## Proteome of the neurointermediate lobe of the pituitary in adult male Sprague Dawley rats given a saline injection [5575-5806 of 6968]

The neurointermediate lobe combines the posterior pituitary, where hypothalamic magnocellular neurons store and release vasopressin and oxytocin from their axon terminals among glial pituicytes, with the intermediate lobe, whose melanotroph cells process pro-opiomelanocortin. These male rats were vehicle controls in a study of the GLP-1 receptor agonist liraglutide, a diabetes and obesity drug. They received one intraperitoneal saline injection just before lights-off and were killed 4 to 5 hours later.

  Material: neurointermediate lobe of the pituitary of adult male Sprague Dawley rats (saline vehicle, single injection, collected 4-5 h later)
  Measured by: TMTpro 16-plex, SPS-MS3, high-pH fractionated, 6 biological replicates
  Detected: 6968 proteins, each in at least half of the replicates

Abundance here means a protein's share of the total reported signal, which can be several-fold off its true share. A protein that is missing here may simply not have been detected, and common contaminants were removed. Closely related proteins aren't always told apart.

| gene | protein | abundance (ppm) |
| --- | --- | --- |
| Nudt8 | Nudix hydrolase 8 | 18 |
| Ogfrl1 | Opioid growth factor receptor-like protein 1 | 18 |
| Pacs2 | Phosphofurin acidic cluster sorting protein 2 | 18 |
| Leng8 | Leukocyte receptor cluster member 8 | 18 |
| Nfix | Nuclear factor I X | 18 |
| Cyp4x1 | Cytochrome P450 4X1 | 18 |
| Exosc1 | Exosome component 1 | 18 |
| Bcl7c | BAF chromatin-remodeling complex subunit BCL7C | 18 |
| Mgp | Matrix Gla protein | 18 |
| Rpl7l1 | RCG43676, isoform CRA_a | 18 |
| Man2b2 | Ab2-450 | 18 |
| Tub | Tubby protein homolog | 18 |
| Pitpnm3 | PITPNM family member 3 | 18 |
| Kif16b | Kinesin family member 16B | 18 |
| Akt1s1 | AKT1 substrate 1 | 18 |
| Vcam1 | Vascular cell adhesion protein 1 | 18 |
| ENSRNOG00000064147 | Histidine--tRNA ligase, cytoplasmic | 18 |
| Mrpl17 | Large ribosomal subunit protein bL17m | 18 |
| Tmed5 | Transmembrane emp24 domain-containing protein 5 | 18 |
| Thbd | Thrombomodulin | 18 |
| Dnph1 | 5-hydroxymethyl-dUMP N-hydrolase | 18 |
| Pigk | GPI-anchor transamidase | 18 |
| Prkag2 | Protein kinase AMP-activated non-catalytic subunit gamma 2 | 18 |
| Setd1a | SET domain-containing 1A, histone lysine methyltransferase | 18 |
| Acy3 | N-acyl-aromatic-L-amino acid amidohydrolase (carboxylate-forming) | 18 |
| Spcs1 | Signal peptidase complex subunit 1 | 18 |
| Chmp6 | Charged multivesicular body protein 6 | 18 |
| Itch | Itchy E3 ubiquitin protein ligase | 18 |
| Cdk14 | Cyclin-dependent kinase 14 | 18 |
| Svop | Synaptic vesicle 2-related protein | 18 |
| Nt5c1a | 5'-nucleotidase, cytosolic IA | 17 |
| Utp14a | UTP14A small subunit processome component | 17 |
| Fbxo4 | F-box only protein 4 (Predicted) | 17 |
| Jakmip1 | Janus kinase and microtubule-interacting protein 1 | 17 |
| Lrrc8a | Volume-regulated anion channel subunit LRRC8A | 17 |
| Homer1 | Homer protein homolog 1 | 17 |
| Dffa | DNA fragmentation factor subunit alpha | 17 |
| Pcmtd1 | Protein-L-isoaspartate (D-aspartate) O-methyltransferase domain-containing 1 | 17 |
| Cops7b | COP9 (Constitutive photomorphogenic) homolog, subunit 7b (Arabidopsis thaliana) (Predicted), isoform CRA_b | 17 |
| Ogfod1 | 2-oxoglutarate and iron-dependent oxygenase domain-containing 1 | 17 |
| Trappc6b | Trafficking protein particle complex 6B (Predicted) | 17 |
| Cog6 | Conserved oligomeric Golgi complex subunit 6 | 17 |
| Parl | Presenilins-associated rhomboid-like protein, mitochondrial | 17 |
| Lrrc14 | Leucine-rich repeat-containing protein 14 | 17 |
| Spats2 | Spermatogenesis-associated, serine-rich 2 | 17 |
| Secisbp2 | Selenocysteine insertion sequence-binding protein 2 | 17 |
| Cc2d2a | Coiled-coil and C2 domain-containing 2A | 17 |
| Ppp1r14a | Protein phosphatase 1 regulatory subunit 14A | 17 |
| Fv1 | Friend virus susceptibility 1 | 17 |
| Nudt14 | Nudix (Nucleoside diphosphate linked moiety X)-type motif 14 (Predicted) | 17 |
| Szrd1 | SUZ domain-containing protein 1 | 17 |
| Impdh1 | Inosine-5'-monophosphate dehydrogenase 1 | 17 |
| Tmem47 | Similar to transmembrane 4 superfamily member 10 (Predicted) | 17 |
| Ube2l6 | Ubiquitin/ISG15-conjugating enzyme E2 L6 | 17 |
| Smc2 | Structural maintenance of chromosomes protein | 17 |
| Srp54a | Signal recognition particle 54A | 17 |
| Rbm28 | RNA binding motif protein 28 (Predicted), isoform CRA_b | 17 |
| Irf2bp2 | Interferon regulatory factor 2-binding protein 2 | 17 |
| Mgst1 | Microsomal glutathione S-transferase 1 | 17 |
| Ndufb3 | NADH dehydrogenase [ubiquinone] 1 beta subcomplex subunit 3 | 17 |
| Pianp | PILR alpha-associated neural protein | 17 |
| Tmem223 | Transmembrane protein 223 | 17 |
| Chd5 | Chromodomain-helicase-DNA-binding protein 5 | 17 |
| Sgsm3 | RUN and TBC1 domain-containing protein 3 | 17 |
| Mrpl48 | Mitochondrial ribosomal protein L48 | 17 |
| Med24 | Mediator of RNA polymerase II transcription subunit 24 | 17 |
| Apbb2 | Amyloid beta precursor protein-binding family B member 2 | 17 |
| AABR07040855.1 | Proteasome (Prosome, macropain) 26S subunit, non-ATPase, 10, isoform CRA_b | 17 |
| Nfia | Nuclear factor 1 A-type | 17 |
| Usp25 | Ubiquitin specific protease 25 (Predicted) | 17 |
| Reep4 | Receptor expression-enhancing protein 4 | 17 |
| Sipa1 | Signal-induced proliferation-associated 1 | 17 |
| Aox1 | Aldehyde oxidase 1 | 17 |
| Them6 | Protein THEM6 | 17 |
| P2rx4 | P2X purinoceptor 4 | 17 |
| Becn1 | Beclin-1 | 17 |
| Malt1 | MALT1 paracaspase | 17 |
| Cobll1 | Cordon-bleu WH2 repeat protein-like 1 | 17 |
| Gba2 | Non-lysosomal glucosylceramidase | 17 |
| Snx18 | Sorting nexin | 17 |
| Tbc1d22a | TBC1 domain family, member 22a | 17 |
| Pank1 | Pantothenate kinase 1 | 17 |
| Snx13 | Sorting nexin 13 | 17 |
| Slc2a5 | Solute carrier family 2, facilitated glucose transporter member 5 | 17 |
| Igsf3 | Immunoglobulin superfamily, member 3 | 17 |
| Psd2 | Pleckstrin and Sec7 domain-containing 2 | 17 |
| Fam174a | Membrane protein FAM174A | 17 |
| Actr8 | Actin-related protein 8 | 17 |
| Cyp4b1 | Cytochrome P450 4B1 | 17 |
| Nkrf | NF-kappaB repressing factor | 17 |
| Rcor3 | REST corepressor 3 | 17 |
| Srgap1 | SLIT-ROBO Rho GTPase-activating protein 1 | 17 |
| Letmd1 | LETM1 domain-containing 1 | 17 |
| Nfyb | Nuclear transcription factor Y subunit beta | 17 |
| Pih1d1 | PIH1 domain-containing protein 1 | 17 |
| Coro2a | Coronin | 17 |
| Tubb2b | Tubulin beta-2B chain | 17 |
| Ccnl1 | Cyclin-L1 | 17 |
| Pcdh10 | Protocadherin 10 | 17 |
| Cacnb2 | Voltage-dependent L-type calcium channel subunit beta-2 | 17 |
| Sts | Steroid sulfatase | 17 |
| Abhd17a | Alpha/beta hydrolase domain-containing protein 17A | 17 |
| Tymp | Thymidine phosphorylase | 17 |
| Proz | Protein Z, vitamin K-dependent plasma glycoprotein | 16 |
| Zfp771 | Zinc finger protein 771 | 16 |
| Ubr7 | Ubiquitin protein ligase E3 component n-recognin 7 | 16 |
| Ppp1r13b | Protein phosphatase 1, regulatory subunit 13B | 16 |
| Rpgr | Retinitis pigmentosa GTPase regulator | 16 |
| Ahdc1 | AT hook, DNA-binding motif,-containing 1 | 16 |
| Dctn5 | Dynactin subunit 5 | 16 |
| Ccdc12 | Coiled-coil domain containing 12 (Predicted), isoform CRA_a | 16 |
| Heph | Hephaestin | 16 |
| Cpped1 | Serine/threonine-protein phosphatase CPPED1 | 16 |
| She | Src homology 2 domain-containing E | 16 |
| Galnt10 | Polypeptide N-acetylgalactosaminyltransferase 10 | 16 |
| Casp9 | Caspase 9, isoform CRA_a | 16 |
| Rrs1 | Ribosome biogenesis regulatory protein homolog | 16 |
| Mrpl20 | Mitochondrial ribosomal protein L20 | 16 |
| Mocs1 | Molybdenum cofactor synthesis 1 | 16 |
| Pno1 | RNA-binding protein PNO1 | 16 |
| Vrk2 | VRK serine/threonine kinase 2 | 16 |
| Ccnyl1 | Cyclin Y-like 1 | 16 |
| Tomm40l | Mitochondrial import receptor subunit TOM40B | 16 |
| B4galt5 | Beta-1,4-galactosyltransferase | 16 |
| Oas1a | 2'-5' oligoadenylate synthase | 16 |
| Klk1b3 | Kallikrein 1-related peptidase B3 | 16 |
| LOC685718 | Similar to tumor protein, translationally-controlled 1 | 16 |
| Arl5a | ADP-ribosylation factor-like protein 5A | 16 |
| Ctdsp1 | Protein-serine/threonine phosphatase | 16 |
| Slc43a1 | Solute carrier family 43 member 1 | 16 |
| Hace1 | E3 ubiquitin-protein ligase HACE1 | 16 |
| Prox1 | Prospero homeobox 1 | 16 |
| Eif2d | Eukaryotic translation initiation factor 2D | 16 |
| Papln | Papilin, proteoglycan-like sulfated glycoprotein | 16 |
| Q05310 | Leydig cell tumor 10 kDa protein | 16 |
| Trpm3 | Transient receptor potential cation channel, subfamily M, member 3 | 16 |
| Trim33 | Tripartite motif-containing 33 | 16 |
| Mrps36 | Mitochondrial ribosomal protein S36 | 16 |
| Ccnh | Cyclin-H | 16 |
| Asnsd1 | ASNSD1 upstream open reading frame | 16 |
| Card19 | Caspase recruitment domain family, member 19 | 16 |
| Ubl3 | Ubiquitin-like protein 3 | 16 |
| Polr1a | DNA-directed RNA polymerase subunit | 16 |
| Prmt2 | HMT1 hnRNP methyltransferase-like 1 (S. cerevisiae), isoform CRA_c | 16 |
| Epha5 | Receptor protein-tyrosine kinase | 16 |
| Ssr2 | Signal sequence receptor subunit 2 | 16 |
| Cpsf2 | Cleavage and polyadenylation specificity factor subunit 2 | 16 |
| Pcdhga2 | Protocadherin gamma a2 | 16 |
| Cyhr1 | Cysteine and histidine-rich protein 1 | 16 |
| Isg15 | ISG15 ubiquitin-like modifier | 16 |
| Unc5d | Netrin receptor UNC5 | 16 |
| Nras | GTPase NRas | 16 |
| Abhd1 | Protein ABHD1 | 16 |
| Selenot | Thioredoxin reductase-like selenoprotein T | 16 |
| Map9 | Microtubule-associated protein 9 | 16 |
| Nadsyn1 | Glutamine-dependent NAD(+) synthetase | 16 |
| Atg12 | Ubiquitin-like protein ATG12 | 16 |
| A4galt | Lactosylceramide 4-alpha-galactosyltransferase | 16 |
| Mrpl4 | Mitochondrial ribosomal protein L4 | 16 |
| Tgfbrap1 | Transforming growth factor, beta receptor-associated protein 1 | 16 |
| Pop1 | POP1 homolog, ribonuclease P/MRP subunit | 16 |
| Casp1 | Caspase-1 | 16 |
| Csap1 | Common salivary protein 1 | 16 |
| Chchd1 | Coiled-coil-helix-coiled-coil-helix domain containing 1 (Predicted), isoform CRA_a | 16 |
| Rps19bp1 | Active regulator of SIRT1 | 16 |
| Dop1a | DOP1 leucine zipper-like protein A | 16 |
| Tbc1d4 | TBC1 domain family, member 4 | 16 |
| Ercc1 | ERCC excision repair 1, endonuclease non-catalytic subunit | 16 |
| Pomt2 | Dolichyl-phosphate-mannose--protein mannosyltransferase | 16 |
| Heatr5a | HEAT repeat-containing 5A | 16 |
| Fmo3 | Flavin-containing monooxygenase 3 | 16 |
| Med7 | Mediator of RNA polymerase II transcription subunit 7 | 16 |
| Tm7sf2 | Transmembrane 7 superfamily member 2 | 16 |
| Ift172 | Intraflagellar transport protein 172 homolog | 16 |
| Abl2 | ABL proto-oncogene 2, non-receptor tyrosine kinase | 16 |
| Mob3b | MOB kinase activator 3B | 16 |
| Ovca2 | OVCA2 serine hydrolase domain-containing | 16 |
| Ei24 | Etoposide-induced protein 2.4 homolog | 16 |
| Asf1a | Anti-silencing function 1A histone chaperone | 16 |
| Trim47 | Similar to Tripartite motif protein 47 | 16 |
| Cfd | Complement factor D | 16 |
| Wrn | DNA helicase | 16 |
| Alkbh5 | RNA demethylase ALKBH5 | 15 |
| Sft2d2 | Vesicle transport protein | 15 |
| Utp6 | UTP6 small subunit processome component | 15 |
| Cdk20 | Cyclin-dependent kinase 20 | 15 |
| Prkrip1 | PRKR-interacting protein 1 | 15 |
| Tspan9 | Tetraspanin 9 | 15 |
| Zzz3 | Zinc finger, ZZ-type-containing 3 | 15 |
| Slc20a1 | Sodium-dependent phosphate transporter 1 | 15 |
| Rnf141 | RING finger protein 141 | 15 |
| Lrrc58 | Leucine-rich repeat-containing 58 | 15 |
| Lpcat4 | 1-acylglycerol-3-phosphate O-acyltransferase 7 (Lysophosphatidic acid acyltransferase, eta) (Predicted) | 15 |
| Myadm | Myadm protein | 15 |
| Med15 | Mediator of RNA polymerase II transcription subunit 15 | 15 |
| Cggbp1 | CGG triplet repeat binding protein 1 (Predicted) | 15 |
| Pdgfra | Platelet-derived growth factor receptor alpha | 15 |
| Fam151b | Fam151b protein | 15 |
| Rps27l | Small ribosomal subunit protein eS27-like | 15 |
| Cdk5rap1 | Mitochondrial tRNA methylthiotransferase CDK5RAP1 | 15 |
| Yeats4 | YEATS domain containing 4 (Predicted), isoform CRA_b | 15 |
| Aup1 | Lipid droplet-regulating VLDL assembly factor AUP1 | 15 |
| Nol7 | Nucleolar protein 7 | 15 |
| Aldh1l2 | Aldehyde dehydrogenase 1 family, member L2 | 15 |
| ENSRNOG00000070192 | Ig-like domain-containing protein | 15 |
| Sybu | Syntabulin | 15 |
| ENSRNOG00000070269 | Proteasome subunit beta type-3 | 15 |
| Rcan3 | RCAN family member 3 | 15 |
| Pou2f1 | POU domain protein | 15 |
| Pitx1 | Pituitary homeobox 1 | 15 |
| Extl3 | Exostoses (Multiple)-like 3, isoform CRA_a | 15 |
| Purg | Purine-rich element binding protein G | 15 |
| Asic1 | Acid-sensing ion channel 1 | 15 |
| Sdad1 | Protein SDA1 homolog | 15 |
| LOC683456 | Similar to basic transcription factor 3 | 15 |
| Adam15 | Disintegrin and metalloproteinase domain-containing protein 15 | 15 |
| Obi1 | ORC ubiquitin ligase 1 | 15 |
| Rsph1 | Radial spoke head component 1 | 15 |
| Thoc7 | THO complex subunit 7 homolog | 15 |
| Foxred1 | FAD-dependent oxidoreductase domain-containing 1 | 15 |
| Slc6a9 | Sodium- and chloride-dependent glycine transporter 1 | 15 |
| Kctd16 | Potassium channel tetramerization domain-containing 16 | 15 |
| Shank2 | SH3 and multiple ankyrin repeat domains protein 2 | 15 |
| Vamp5 | Vesicle-associated membrane protein 5 | 15 |
| Ddc | Aromatic-L-amino-acid decarboxylase | 15 |
| Trappc1 | Trafficking protein particle complex subunit 1 | 15 |
| Ip6k1 | Inositol hexakisphosphate kinase 1 | 15 |
| Gtf3c6 | General transcription factor 3C subunit 6 | 15 |
| Aox2 | Aldehyde oxidase 2 | 15 |
| Rhd | Blood group Rh(D) polypeptide | 15 |
| Grip1 | Glutamate receptor-interacting protein 1 | 15 |
| LOC108351683 | Glyceraldehyde-3-phosphate dehydrogenase | 15 |